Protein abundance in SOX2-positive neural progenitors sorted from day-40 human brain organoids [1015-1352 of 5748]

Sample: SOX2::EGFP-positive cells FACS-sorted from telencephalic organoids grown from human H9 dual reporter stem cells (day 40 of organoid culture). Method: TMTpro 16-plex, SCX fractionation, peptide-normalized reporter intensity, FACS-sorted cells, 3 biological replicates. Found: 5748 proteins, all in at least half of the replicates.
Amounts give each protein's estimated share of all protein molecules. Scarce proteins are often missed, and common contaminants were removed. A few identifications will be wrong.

1015. LZTFL1, Leucine zipper transcription factor-like protein 1 [Q9NQ48]; 0.025%
1016. ADRM1, Proteasomal ubiquitin receptor ADRM1 [Q16186]; 0.025%
1017. PNP, Purine nucleoside phosphorylase [P00491]; 0.025%
1018. COX7A2, Cytochrome c oxidase subunit 7A2, mitochondrial [P14406]; 0.025%
1019. ASRGL1, Isoaspartyl peptidase/L-asparaginase [Q7L266]; 0.025%
1020. HYPK, Huntingtin-interacting protein K [Q9NX55]; 0.025%
1021. TPM3, Tropomyosin alpha-3 chain [P06753]; 0.025%
1022. CAB39, Calcium-binding protein 39 [Q9Y376]; 0.025%
1023. DECR1, 2,4-dienoyl-CoA reductase [(3E)-enoyl-CoA-producing], mitochondrial [Q16698]; 0.025%
1024. SUGT1, Protein SGT1 homolog [Q9Y2Z0]; 0.025%
1025. TRAP1, Heat shock protein 75 kDa, mitochondrial [Q12931]; 0.025%
1026. HPF1, Histone PARylation factor 1 [Q9NWY4]; 0.025%
1027. GLUL, Glutamine synthetase [P15104]; 0.025%
1028. SNX12, Sorting nexin-12 [Q9UMY4]; 0.025%
1029. PDS5B, Sister chromatid cohesion protein PDS5 homolog B [Q9NTI5]; 0.025%
1030. POLE3, DNA polymerase epsilon subunit 3 [Q9NRF9]; 0.025%
1031. BOLA2, BolA-like protein 2 [Q9H3K6]; 0.025%
1032. GNPDA1, Glucosamine-6-phosphate deaminase 1 [P46926]; 0.025%
1033. WARS1, Tryptophan--tRNA ligase, cytoplasmic [P23381]; 0.025%
1034. ACO1, Cytoplasmic aconitate hydratase [P21399]; 0.025%
1035. NDUFB7, NADH dehydrogenase [ubiquinone] 1 beta subcomplex subunit 7 [P17568]; 0.025%
1036. ATXN2L, Ataxin-2-like protein [Q8WWM7]; 0.024%
1037. EIF4G1, Eukaryotic translation initiation factor 4 gamma 1 [Q04637]; 0.024%
1038. GCA, Grancalcin [P28676]; 0.024%
1039. COPA, Coatomer subunit alpha [P53621]; 0.024%
1040. ADSS2, Adenylosuccinate synthetase isozyme 2 [P30520]; 0.024%
1041. SPCS3, Signal peptidase complex subunit 3 [P61009]; 0.024%
1042. NDUFS1, NADH-ubiquinone oxidoreductase 75 kDa subunit, mitochondrial [P28331]; 0.024%
1043. SMARCC1, SWI/SNF complex subunit SMARCC1 [Q92922]; 0.024%
1044. SCCPDH, Saccharopine dehydrogenase-like oxidoreductase [Q8NBX0]; 0.024%
1045. RTF1, RNA polymerase-associated protein RTF1 homolog [Q92541]; 0.024%
1046. FKBP2, Peptidyl-prolyl cis-trans isomerase FKBP2 [P26885]; 0.024%
1047. UCHL5, Ubiquitin carboxyl-terminal hydrolase isozyme L5 [Q9Y5K5]; 0.024%
1048. CTNND1, Catenin delta-1 [O60716]; 0.024%
1049. TXLNA, Alpha-taxilin [P40222]; 0.024%
1050. DDAH1, N(G),N(G)-dimethylarginine dimethylaminohydrolase 1 [O94760]; 0.024%
1051. UBE2V2, Ubiquitin-conjugating enzyme E2 variant 2 [Q15819]; 0.024%
1052. UBXN1, UBX domain-containing protein 1 [Q04323]; 0.024%
1053. RAB2A, Ras-related protein Rab-2A [P61019]; 0.024%
1054. CTNNB1, Catenin beta-1 [P35222]; 0.024%
1055. RAB1B, Ras-related protein Rab-1B [Q9H0U4]; 0.024%
1056. ACAT1, Acetyl-CoA acetyltransferase, mitochondrial [P24752]; 0.024%
1057. CTCF, Transcriptional repressor CTCF [P49711]; 0.024%
1058. HM13, Signal peptide peptidase [Q8TCT9]; 0.024%
1059. RFC5, Replication factor C subunit 5 [P40937]; 0.024%
1060. YIPF5, Protein YIPF5 [Q969M3]; 0.024%
1061. TARS1, Threonine--tRNA ligase 1, cytoplasmic [P26639]; 0.024%
1062. HK1, Hexokinase-1 [P19367]; 0.024%
1063. COX17, Cytochrome c oxidase copper chaperone [Q14061]; 0.024%
1064. MED28, Mediator of RNA polymerase II transcription subunit 28 [Q9H204]; 0.024%
1065. HSPBP1, Hsp70-binding protein 1 [Q9NZL4]; 0.024%
1066. NUDT1, Oxidized purine nucleoside triphosphate hydrolase [P36639]; 0.024%
1067. GCSH, Glycine cleavage system H protein, mitochondrial [P23434]; 0.024%
1068. PCYOX1, Prenylcysteine oxidase 1 [Q9UHG3]; 0.024%
1069. DNM1L, Dynamin-1-like protein [O00429]; 0.024%
1070. SLC16A1, Monocarboxylate transporter 1 [P53985]; 0.024%
1071. TXNRD1, Thioredoxin reductase 1, cytoplasmic [Q16881]; 0.024%
1072. MYH9, Myosin-9 [P35579]; 0.024%
1073. LGALS1, Galectin-1 [P09382]; 0.024%
1074. POLR2B, DNA-directed RNA polymerase II subunit RPB2 [P30876]; 0.024%
1075. COPE, Coatomer subunit epsilon [O14579]; 0.024%
1076. RPRD1A, Regulation of nuclear pre-mRNA domain-containing protein 1A [Q96P16]; 0.024%
1077. ASPH, Aspartyl/asparaginyl beta-hydroxylase [Q12797]; 0.024%
1078. POR, NADPH--cytochrome P450 reductase [P16435]; 0.024%
1079. EIF3J, Eukaryotic translation initiation factor 3 subunit J [O75822]; 0.024%
1080. ACAA2, 3-ketoacyl-CoA thiolase, mitochondrial [P42765]; 0.024%
1081. YTHDF2, YTH domain-containing family protein 2 [Q9Y5A9]; 0.024%
1082. DUSP3, Dual specificity protein phosphatase 3 [P51452]; 0.024%
1083. SEC11A, Signal peptidase complex catalytic subunit SEC11A [P67812]; 0.024%
1084. ATP6V1E1, V-type proton ATPase subunit E 1 [P36543]; 0.024%
1085. ASAH1, Acid ceramidase [Q13510]; 0.023%
1086. MVD, Diphosphomevalonate decarboxylase [P53602]; 0.023%
1087. PRPF31, U4/U6 small nuclear ribonucleoprotein Prp31 [Q8WWY3]; 0.023%
1088. ASDURF, ASNSD1 upstream open reading frame protein [L0R819]; 0.023%
1089. SMS, Spermine synthase [P52788]; 0.023%
1090. DTD1, D-aminoacyl-tRNA deacylase 1 [Q8TEA8]; 0.023%
1091. ATP6V1G1, V-type proton ATPase subunit G 1 [O75348]; 0.023%
1092. SNX2, Sorting nexin-2 [O60749]; 0.023%
1093. PPT1, Palmitoyl-protein thioesterase 1 [P50897]; 0.023%
1094. SRP68, Signal recognition particle subunit SRP68 [Q9UHB9]; 0.023%
1095. SOX3, Transcription factor SOX-3 [P41225]; 0.023%
1096. NANS, N-acetylneuraminate-9-phosphate synthase [Q9NR45]; 0.023%
1097. CIAPIN1, Anamorsin [Q6FI81]; 0.023%
1098. SNX6, Sorting nexin-6 [Q9UNH7]; 0.023%
1099. ARL6IP1, ADP-ribosylation factor-like protein 6-interacting protein 1 [Q15041]; 0.023%
1100. BDH2, Dehydrogenase/reductase SDR family member 6 [Q9BUT1]; 0.023%
1101. TMEM35A, Novel acetylcholine receptor chaperone [Q53FP2]; 0.023%
1102. NAE1, NEDD8-activating enzyme E1 regulatory subunit [Q13564]; 0.023%
1103. TTC9C, Tetratricopeptide repeat protein 9C [Q8N5M4]; 0.023%
1104. CHMP4A, Charged multivesicular body protein 4a [Q9BY43]; 0.023%
1105. MRPS23, Small ribosomal subunit protein mS23 [Q9Y3D9]; 0.023%
1106. QARS1, Glutamine--tRNA ligase [P47897]; 0.023%
1107. PRKRA, Interferon-inducible double-stranded RNA-dependent protein kinase activator A [O75569]; 0.023%
1108. NTPCR, Cancer-related nucleoside-triphosphatase [Q9BSD7]; 0.023%
1109. BRD3, Bromodomain-containing protein 3 [Q15059]; 0.023%
1110. SBDS, Ribosome maturation protein SBDS [Q9Y3A5]; 0.023%
1111. DCTN3, Dynactin subunit 3 [O75935]; 0.023%
1112. NAA10, N-alpha-acetyltransferase 10 [P41227]; 0.023%
1113. DHCR24, Delta(24)-sterol reductase [Q15392]; 0.023%
1114. GART, Trifunctional purine biosynthetic protein adenosine-3 [P22102]; 0.023%
1115. LRPPRC, Leucine-rich PPR motif-containing protein, mitochondrial [P42704]; 0.023%
1116. MRPL58, Large ribosomal subunit protein mL62 [Q14197]; 0.023%
1117. TSG101, Tumor susceptibility gene 101 protein [Q99816]; 0.023%
1118. BUD31, Protein BUD31 homolog [P41223]; 0.023%
1119. NCALD, Neurocalcin-delta [P61601]; 0.023%
1120. DYNC1LI2, Cytoplasmic dynein 1 light intermediate chain 2 [O43237]; 0.023%
1121. GET3, ATPase GET3 [O43681]; 0.023%
1122. SCARB2, Lysosome membrane protein 2 [Q14108]; 0.023%
1123. NIPSNAP3A, Protein NipSnap homolog 3A [Q9UFN0]; 0.023%
1124. SART1, U4/U6.U5 tri-snRNP-associated protein 1 [O43290]; 0.023%
1125. BCL7A, B-cell CLL/lymphoma 7 protein family member A [Q4VC05]; 0.023%
1126. NIT2, Omega-amidase NIT2 [Q9NQR4]; 0.023%
1127. ARPC5L, Actin-related protein 2/3 complex subunit 5-like protein [Q9BPX5]; 0.023%
1128. CCDC47, PAT complex subunit CCDC47 [Q96A33]; 0.023%
1129. PSMB6, Proteasome subunit beta type-6 [P28072]; 0.023%
1130. TIMM50, Mitochondrial import inner membrane translocase subunit TIM50 [Q3ZCQ8]; 0.023%
1131. PDS5A, Sister chromatid cohesion protein PDS5 homolog A [Q29RF7]; 0.023%
1132. DIABLO, Diablo IAP-binding mitochondrial protein [Q9NR28]; 0.023%
1133. CTPS1, CTP synthase 1 [P17812]; 0.023%
1134. NDUFA5, NADH dehydrogenase [ubiquinone] 1 alpha subcomplex subunit 5 [Q16718]; 0.023%
1135. CTTN, Src substrate cortactin [Q14247]; 0.023%
1136. MT-CO2, Cytochrome c oxidase subunit 2 [P00403]; 0.023%
1137. PGAM5, Serine/threonine-protein phosphatase PGAM5, mitochondrial [Q96HS1]; 0.023%
1138. LARS1, Leucine--tRNA ligase, cytoplasmic [Q9P2J5]; 0.023%
1139. GRPEL1, GrpE protein homolog 1, mitochondrial [Q9HAV7]; 0.023%
1140. NUDT3, Diphosphoinositol polyphosphate phosphohydrolase 1 [O95989]; 0.023%
1141. DNAJC5, DnaJ homolog subfamily C member 5 [Q9H3Z4]; 0.023%
1142. NUCB2, Nucleobindin-2 [P80303]; 0.023%
1143. TCOF1, Treacle protein [Q13428]; 0.023%
1144. ACTN4, Alpha-actinin-4 [O43707]; 0.023%
1145. S100A13, Protein S100-A13 [Q99584]; 0.023%
1146. PGM2, Phosphopentomutase [Q96G03]; 0.023%
1147. PSMD7, 26S proteasome non-ATPase regulatory subunit 7 [P51665]; 0.023%
1148. DCTN6, Dynactin subunit 6 [O00399]; 0.023%
1149. EIF5B, Eukaryotic translation initiation factor 5B [O60841]; 0.023%
1150. PITHD1, PITH domain-containing protein 1 [Q9GZP4]; 0.023%
1151. PSME2, Proteasome activator complex subunit 2 [Q9UL46]; 0.022%
1152. CARM1, Histone-arginine methyltransferase CARM1 [Q86X55]; 0.022%
1153. ASH2L, Set1/Ash2 histone methyltransferase complex subunit ASH2 [Q9UBL3]; 0.022%
1154. PPP1R2, Protein phosphatase inhibitor 2 [P41236]; 0.022%
1155. SMAD4, Mothers against decapentaplegic homolog 4 [Q13485]; 0.022%
1156. HGS, Hepatocyte growth factor-regulated tyrosine kinase substrate [O14964]; 0.022%
1157. ERGIC1, Endoplasmic reticulum-Golgi intermediate compartment protein 1 [Q969X5]; 0.022%
1158. ABCF1, ATP-binding cassette sub-family F member 1 [Q8NE71]; 0.022%
1159. CHMP1B, Charged multivesicular body protein 1b [Q7LBR1]; 0.022%
1160. DHFR, Dihydrofolate reductase [P00374]; 0.022%
1161. RAB21, Ras-related protein Rab-21 [Q9UL25]; 0.022%
1162. EMD, Emerin [P50402]; 0.022%
1163. SCAMP1, Secretory carrier-associated membrane protein 1 [O15126]; 0.022%
1164. RNH1, Ribonuclease inhibitor [P13489]; 0.022%
1165. DR1, Protein Dr1 [Q01658]; 0.022%
1166. USP10, Ubiquitin carboxyl-terminal hydrolase 10 [Q14694]; 0.022%
1167. RBM42, RNA-binding protein 42 [Q9BTD8]; 0.022%
1168. NDUFS4, NADH dehydrogenase [ubiquinone] iron-sulfur protein 4, mitochondrial [O43181]; 0.022%
1169. SOD2, Superoxide dismutase [Mn], mitochondrial [P04179]; 0.022%
1170. DNAJA2, DnaJ homolog subfamily A member 2 [O60884]; 0.022%
1171. ITPA, Inosine triphosphate pyrophosphatase [Q9BY32]; 0.022%
1172. VPS26A, Vacuolar protein sorting-associated protein 26A [O75436]; 0.022%
1173. SYNE2, Nesprin-2 [Q8WXH0]; 0.022%
1174. DNPH1, 5-hydroxymethyl-dUMP N-hydrolase [O43598]; 0.022%
1175. TMEM97, Sigma intracellular receptor 2 [Q5BJF2]; 0.022%
1176. CNOT9, CCR4-NOT transcription complex subunit 9 [Q92600]; 0.022%
1177. CYRIB, CYFIP-related Rac1 interactor B [Q9NUQ9]; 0.022%
1178. LNPK, Endoplasmic reticulum junction formation protein lunapark [Q9C0E8]; 0.022%
1179. DDX42, ATP-dependent RNA helicase DDX42 [Q86XP3]; 0.022%
1180. EIF3H, Eukaryotic translation initiation factor 3 subunit H [O15372]; 0.022%
1181. SMNDC1, Survival of motor neuron-related-splicing factor 30 [O75940]; 0.022%
1182. PRPF6, Pre-mRNA-processing factor 6 [O94906]; 0.022%
1183. SS18, Protein SSXT [Q15532]; 0.022%
1184. CORO1B, Coronin-1B [Q9BR76]; 0.022%
1185. WDR18, WD repeat-containing protein 18 [Q9BV38]; 0.022%
1186. CCDC6, Coiled-coil domain-containing protein 6 [Q16204]; 0.022%
1187. SPCS2, Signal peptidase complex subunit 2 [Q15005]; 0.022%
1188. ATP6V1F, V-type proton ATPase subunit F [Q16864]; 0.022%
1189. PRMT5, Protein arginine N-methyltransferase 5 [O14744]; 0.022%
1190. G6PD, Glucose-6-phosphate 1-dehydrogenase [P11413]; 0.022%
1191. FTL, Ferritin light chain [P02792]; 0.022%
1192. OARD1, ADP-ribose glycohydrolase OARD1 [Q9Y530]; 0.022%
1193. XRN2, 5'-3' exoribonuclease 2 [Q9H0D6]; 0.022%
1194. ADSL, Adenylosuccinate lyase [P30566]; 0.022%
1195. RBM17, Splicing factor 45 [Q96I25]; 0.022%
1196. CCAR1, Cell division cycle and apoptosis regulator protein 1 [Q8IX12]; 0.022%
1197. TMEM33, Transmembrane protein 33 [P57088]; 0.022%
1198. CNBP, CCHC-type zinc finger nucleic acid binding protein [P62633]; 0.022%
1199. TCEAL4, Transcription elongation factor A protein-like 4 [Q96EI5]; 0.022%
1200. ALDH6A1, Methylmalonate-semialdehyde/malonate-semialdehyde dehydrogenase [acylating], mitochondrial [Q02252]; 0.022%
1201. APRT, Adenine phosphoribosyltransferase [P07741]; 0.022%
1202. CCDC12, Coiled-coil domain-containing protein 12 [Q8WUD4]; 0.022%
1203. COPS2, COP9 signalosome complex subunit 2 [P61201]; 0.022%
1204. BBLN, Bublin coiled-coil protein [Q9BUW7]; 0.022%
1205. HPRT1, Hypoxanthine-guanine phosphoribosyltransferase [P00492]; 0.022%
1206. C19orf53, Leydig cell tumor 10 kDa protein homolog [Q9UNZ5]; 0.022%
1207. ZFR, Zinc finger RNA-binding protein [Q96KR1]; 0.021%
1208. CDK5RAP3, CDK5 regulatory subunit-associated protein 3 [Q96JB5]; 0.021%
1209. POLR2I, DNA-directed RNA polymerase II subunit RPB9 [P36954]; 0.021%
1210. KTN1, Kinectin [Q86UP2]; 0.021%
1211. RAB5C, Ras-related protein Rab-5C [P51148]; 0.021%
1212. GORASP2, Golgi reassembly-stacking protein 2 [Q9H8Y8]; 0.021%
1213. COA3, Cytochrome c oxidase assembly factor 3 homolog, mitochondrial [Q9Y2R0]; 0.021%
1214. CALD1, Caldesmon [Q05682]; 0.021%
1215. DDX18, ATP-dependent RNA helicase DDX18 [Q9NVP1]; 0.021%
1216. LRPAP1, Alpha-2-macroglobulin receptor-associated protein [P30533]; 0.021%
1217. THEM6, Protein THEM6 [Q8WUY1]; 0.021%
1218. GPM6A, Neuronal membrane glycoprotein M6-a [P51674]; 0.021%
1219. MTX2, Metaxin-2 [O75431]; 0.021%
1220. RNASEH2A, Ribonuclease H2 subunit A [O75792]; 0.021%
1221. ILKAP, Integrin-linked kinase-associated serine/threonine phosphatase 2C [Q9H0C8]; 0.021%
1222. RCC1, Regulator of chromosome condensation [P18754]; 0.021%
1223. C12orf57, Protein C10 [Q99622]; 0.021%
1224. RAMAC, RNA guanine-N7 methyltransferase activating subunit [Q9BTL3]; 0.021%
1225. COPS5, COP9 signalosome complex subunit 5 [Q92905]; 0.021%
1226. EIF3D, Eukaryotic translation initiation factor 3 subunit D [O15371]; 0.021%
1227. PPP6C, Serine/threonine-protein phosphatase 6 catalytic subunit [O00743]; 0.021%
1228. PSMG1, Proteasome assembly chaperone 1 [O95456]; 0.021%
1229. IPO7, Importin-7 [O95373]; 0.021%
1230. POLR2E, DNA-directed RNA polymerases I, II, and III subunit RPABC1 [P19388]; 0.021%
1231. STOML2, Stomatin-like protein 2, mitochondrial [Q9UJZ1]; 0.021%
1232. CMAS, N-acylneuraminate cytidylyltransferase [Q8NFW8]; 0.021%
1233. CTSB, Cathepsin B [P07858]; 0.021%
1234. ATP6V1A, V-type proton ATPase catalytic subunit A [P38606]; 0.021%
1235. SRP54, Signal recognition particle subunit SRP54 [P61011]; 0.021%
1236. COPS4, COP9 signalosome complex subunit 4 [Q9BT78]; 0.021%
1237. FN3K, Fructosamine-3-kinase [Q9H479]; 0.021%
1238. HIBCH, 3-hydroxyisobutyryl-CoA hydrolase, mitochondrial [Q6NVY1]; 0.021%
1239. GALK1, Galactokinase [P51570]; 0.021%
1240. FKBP10, Peptidyl-prolyl cis-trans isomerase FKBP10 [Q96AY3]; 0.021%
1241. OAT, Ornithine aminotransferase, mitochondrial [P04181]; 0.021%
1242. SYAP1, Synapse-associated protein 1 [Q96A49]; 0.021%
1243. COPS8, COP9 signalosome complex subunit 8 [Q99627]; 0.021%
1244. ACADM, Medium-chain specific acyl-CoA dehydrogenase, mitochondrial [P11310]; 0.021%
1245. PRPF3, U4/U6 small nuclear ribonucleoprotein Prp3 [O43395]; 0.021%
1246. NUCB1, Nucleobindin-1 [Q02818]; 0.021%
1247. IRGQ, Immunity-related GTPase family Q protein [Q8WZA9]; 0.021%
1248. IMPA1, Inositol monophosphatase 1 [P29218]; 0.021%
1249. C21orf33, Glutamine amidotransferase-like class 1 domain-containing protein 3B, mitochondrial [A0A0B4J2D5]; 0.021%
1250. EEF1E1, Eukaryotic translation elongation factor 1 epsilon-1 [O43324]; 0.021%
1251. UBXN4, UBX domain-containing protein 4 [Q92575]; 0.021%
1252. SDHA, Succinate dehydrogenase [ubiquinone] flavoprotein subunit, mitochondrial [P31040]; 0.021%
1253. KPNA3, Importin subunit alpha-4 [O00505]; 0.021%
1254. FAHD1, Oxaloacetate tautomerase FAHD1, mitochondrial [Q6P587]; 0.021%
1255. ALDH18A1, Delta-1-pyrroline-5-carboxylate synthase [P54886]; 0.021%
1256. CHORDC1, Cysteine and histidine-rich domain-containing protein 1 [Q9UHD1]; 0.021%
1257. SLC25A5, ADP/ATP translocase 2 [P05141]; 0.021%
1258. SRPRB, Signal recognition particle receptor subunit beta [Q9Y5M8]; 0.021%
1259. CLTB, Clathrin light chain B [P09497]; 0.021%
1260. FTO, Alpha-ketoglutarate-dependent dioxygenase FTO [Q9C0B1]; 0.021%
1261. YLPM1, YLP motif-containing protein 1 [P49750]; 0.021%
1262. IARS1, Isoleucine--tRNA ligase, cytoplasmic [P41252]; 0.02%
1263. NUP54, Nucleoporin p54 [Q7Z3B4]; 0.02%
1264. TMA16, Translation machinery-associated protein 16 [Q96EY4]; 0.02%
1265. GSK3B, Glycogen synthase kinase-3 beta [P49841]; 0.02%
1266. RBM26, RNA-binding protein 26 [Q5T8P6]; 0.02%
1267. FAF2, FAS-associated factor 2 [Q96CS3]; 0.02%
1268. BRIX1, Ribosome biogenesis protein BRX1 homolog [Q8TDN6]; 0.02%
1269. NDRG3, Protein NDRG3 [Q9UGV2]; 0.02%
1270. PPP4R2, Serine/threonine-protein phosphatase 4 regulatory subunit 2 [Q9NY27]; 0.02%
1271. EXOSC8, Exosome complex component RRP43 [Q96B26]; 0.02%
1272. TTC1, Tetratricopeptide repeat protein 1 [Q99614]; 0.02%
1273. PURA, Transcriptional activator protein Pur-alpha [Q00577]; 0.02%
1274. DAD1, Dolichyl-diphosphooligosaccharide--protein glycosyltransferase subunit DAD1 [P61803]; 0.02%
1275. XPNPEP1, Xaa-Pro aminopeptidase 1 [Q9NQW7]; 0.02%
1276. FUBP3, Far upstream element-binding protein 3 [Q96I24]; 0.02%
1277. CYC1, Cytochrome c1, heme protein, mitochondrial [P08574]; 0.02%
1278. TM9SF3, Transmembrane 9 superfamily member 3 [Q9HD45]; 0.02%
1279. TRMT112, Multifunctional methyltransferase subunit TRM112-like protein [Q9UI30]; 0.02%
1280. OXA1L, Mitochondrial inner membrane protein OXA1L [Q15070]; 0.02%
1281. RDH11, Retinol dehydrogenase 11 [Q8TC12]; 0.02%
1282. PTPA, Serine/threonine-protein phosphatase 2A activator [Q15257]; 0.02%
1283. ETFA, Electron transfer flavoprotein subunit alpha, mitochondrial [P13804]; 0.02%
1284. RECQL, ATP-dependent DNA helicase Q1 [P46063]; 0.02%
1285. HEBP1, Heme-binding protein 1 [Q9NRV9]; 0.02%
1286. HNRNPLL, Heterogeneous nuclear ribonucleoprotein L-like [Q8WVV9]; 0.02%
1287. CTNNA1, Catenin alpha-1 [P35221]; 0.02%
1288. GNS, N-acetylglucosamine-6-sulfatase [P15586]; 0.02%
1289. ABAT, 4-aminobutyrate aminotransferase, mitochondrial [P80404]; 0.02%
1290. POLDIP3, Polymerase delta-interacting protein 3 [Q9BY77]; 0.02%
1291. CTBP2, C-terminal-binding protein 2 [P56545]; 0.02%
1292. NELFA, Negative elongation factor A [Q9H3P2]; 0.02%
1293. DNAJC7, DnaJ homolog subfamily C member 7 [Q99615]; 0.02%
1294. ZCCHC3, Zinc finger CCHC domain-containing protein 3 [Q9NUD5]; 0.02%
1295. ME2, NAD-dependent malic enzyme, mitochondrial [P23368]; 0.02%
1296. LIG3, DNA ligase 3 [P49916]; 0.02%
1297. PLRG1, Pleiotropic regulator 1 [O43660]; 0.02%
1298. RBBP5, Retinoblastoma-binding protein 5 [Q15291]; 0.02%
1299. UPF1, Regulator of nonsense transcripts 1 [Q92900]; 0.02%
1300. ECI1, Enoyl-CoA delta isomerase 1, mitochondrial [P42126]; 0.02%
1301. SF3B4, Splicing factor 3B subunit 4 [Q15427]; 0.02%
1302. ERO1A, ERO1-like protein alpha [Q96HE7]; 0.02%
1303. TTLL12, Tubulin--tyrosine ligase-like protein 12 [Q14166]; 0.02%
1304. RAB8A, Ras-related protein Rab-8A [P61006]; 0.02%
1305. SMARCD1, SWI/SNF-related matrix-associated actin-dependent regulator of chromatin subfamily D member 1 [Q96GM5]; 0.02%
1306. SPTBN1, Spectrin beta chain, non-erythrocytic 1 [Q01082]; 0.02%
1307. ARPIN, Arpin [Q7Z6K5]; 0.02%
1308. GNAS, Guanine nucleotide-binding protein G(s) subunit alpha isoforms XLas [Q5JWF2]; 0.02%
1309. NDUFB4, NADH dehydrogenase [ubiquinone] 1 beta subcomplex subunit 4 [O95168]; 0.02%
1310. DRG1, Developmentally-regulated GTP-binding protein 1 [Q9Y295]; 0.02%
1311. PTPN11, Tyrosine-protein phosphatase non-receptor type 11 [Q06124]; 0.02%
1312. TPM1, Tropomyosin alpha-1 chain [P09493]; 0.02%
1313. GDAP1, Ganglioside-induced differentiation-associated protein 1 [Q8TB36]; 0.02%
1314. PRPSAP2, Phosphoribosyl pyrophosphate synthase-associated protein 2 [O60256]; 0.02%
1315. MRE11, Double-strand break repair protein MRE11 [P49959]; 0.02%
1316. LYAR, Cell growth-regulating nucleolar protein [Q9NX58]; 0.02%
1317. DENR, Density-regulated protein [O43583]; 0.02%
1318. EXOSC6, Exosome complex component MTR3 [Q5RKV6]; 0.02%
1319. PRPF4, U4/U6 small nuclear ribonucleoprotein Prp4 [O43172]; 0.02%
1320. PPIG, Peptidyl-prolyl cis-trans isomerase G [Q13427]; 0.02%
1321. APEH, Acylamino-acid-releasing enzyme [P13798]; 0.02%
1322. ENOPH1, Enolase-phosphatase E1 [Q9UHY7]; 0.02%
1323. TYMS, Thymidylate synthase [P04818]; 0.02%
1324. PITPNA, Phosphatidylinositol transfer protein alpha isoform [Q00169]; 0.019%
1325. RAD50, DNA repair protein RAD50 [Q92878]; 0.019%
1326. GNAO1, Guanine nucleotide-binding protein G(o) subunit alpha [P09471]; 0.019%
1327. EML1, Echinoderm microtubule-associated protein-like 1 [O00423]; 0.019%
1328. RBM10, RNA-binding protein 10 [P98175]; 0.019%
1329. NDUFS3, NADH dehydrogenase [ubiquinone] iron-sulfur protein 3, mitochondrial [O75489]; 0.019%
1330. SEPTIN11, Septin-11 [Q9NVA2]; 0.019%
1331. NDUFA6, NADH dehydrogenase [ubiquinone] 1 alpha subcomplex subunit 6 [P56556]; 0.019%
1332. NDUFS5, NADH dehydrogenase [ubiquinone] iron-sulfur protein 5 [O43920]; 0.019%
1333. TMEM43, Transmembrane protein 43 [Q9BTV4]; 0.019%
1334. IFT27, Intraflagellar transport protein 27 homolog [Q9BW83]; 0.019%
1335. C1D, Nuclear nucleic acid-binding protein C1D [Q13901]; 0.019%
1336. LUC7L, Putative RNA-binding protein Luc7-like 1 [Q9NQ29]; 0.019%
1337. MARS1, Methionine--tRNA ligase, cytoplasmic [P56192]; 0.019%
1338. NCAM1, Neural cell adhesion molecule 1 [P13591]; 0.019%
1339. EXOSC9, Exosome complex component RRP45 [Q06265]; 0.019%
1340. POGZ, Pogo transposable element with ZNF domain [Q7Z3K3]; 0.019%
1341. GPD2, Glycerol-3-phosphate dehydrogenase, mitochondrial [P43304]; 0.019%
1342. MPST, 3-mercaptopyruvate sulfurtransferase [P25325]; 0.019%
1343. RAP1GDS1, Rap1 GTPase-GDP dissociation stimulator 1 [P52306]; 0.019%
1344. ATAT1, Alpha-tubulin N-acetyltransferase 1 [Q5SQI0]; 0.019%
1345. TIAL1, Nucleolysin TIAR [Q01085]; 0.019%
1346. TAF15, TATA-binding protein-associated factor 2N [Q92804]; 0.019%
1347. KIF2A, Kinesin-like protein KIF2A [O00139]; 0.019%
1348. RNPEP, Aminopeptidase B [Q9H4A4]; 0.019%
1349. TOMM70, Mitochondrial import receptor subunit TOM70 [O94826]; 0.019%
1350. XPO5, Exportin-5 [Q9HAV4]; 0.019%
1351. CSRP2, Cysteine and glycine-rich protein 2 [Q16527]; 0.019%
1352. MTA1, Metastasis-associated protein MTA1 [Q13330]; 0.019%